**FKBP5 – Peptidylprolyl isomerase in Sus scrofa [A0A287AQB9]**

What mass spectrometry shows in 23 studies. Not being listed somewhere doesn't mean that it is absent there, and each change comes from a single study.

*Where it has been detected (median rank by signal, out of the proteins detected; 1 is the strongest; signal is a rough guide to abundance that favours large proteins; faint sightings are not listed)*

- endometrium; #350 of 5100 (1 study)
- granulosa cells; #300 of 3700 (2 studies, 170 to 440)
- airway leukocytes; #430 of 2400 (1 study)
- pituitary gland; #890 of 6400 (1 study)
- peripheral blood mononuclear cells; #700 of 2800 (1 study)
- pancreatic ductal organoids; #1200 of 8300 (1 study)
- kidney; #830 of 3300 (1 study)
- anterior pituitary cells; #1200 of 6400 (1 study)
- longissimus dorsi muscle; #1100 of 5100 (1 study)
- pancreas; #1500 of 6500 (2 studies, 1300 to 1800)
- lung; #1600 of 4600 (1 study)
- lung; #1500 of 4200 (2 studies, 670 to 2400)
- jejunum (Sus scrofa domesticus with Porcine epidemic diarrhea virus); #820 of 1300 (1 study)
- right ventricle; #1700 of 5000 (1 study)
- jejunum; #880 of 1300 (1 study)
- artery; #1100 of 2100 (1 study)
- right atrium; #1800 of 5200 (1 study)
- left ventricle; #1800 of 5000 (1 study)
- IPEC-J2 cells (Sus scrofa with Salmonella enterica); #1200 of 2100 (1 study)
- left atrium; #1900 of 5200 (1 study)
- IPEC-J2 cells; #1200 of 2000 (1 study)
- cecum; #1600 of 3500 (1 study)
- ileum; #1600 of 3300 (1 study)
- liver; #2100 of 5600 (1 study)
- breast; #1400 of 2200 (1 study)
- distal colon; #1800 of 3200 (1 study)
- lung lower lobe; #1800 of 3200 (1 study)
- heart left ventricle; #1900 of 3500 (1 study)
- lung upper lobe; #1800 of 2900 (1 study)
- proximal colon; #2000 of 3500 (1 study)
- jejunum; #2100 of 3500 (1 study)
- cerebral cortex; #2900 of 4600 (1 study)
- caudate nucleus; #3400 of 5100 (1 study)

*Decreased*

- 6 months vs 0 months old, large-body Lijiang pigs — longissimus dorsi muscle of large-body Lijiang pigs — 4.1x (n=3)